# glutamine--fructose-6-phosphate transaminase (isomerizing) (LOC100779312), Glycine max

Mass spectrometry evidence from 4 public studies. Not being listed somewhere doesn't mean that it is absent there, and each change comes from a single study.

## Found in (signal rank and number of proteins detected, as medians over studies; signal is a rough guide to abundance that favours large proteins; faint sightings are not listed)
- radicle | no. 1100 of 3100 (1 study)
- root | no. 1900 of 5500 (1 study)
- alternative protein food | no. 2000 of 4300 (1 study)
- seed | no. 2300 of 3500 (1 study)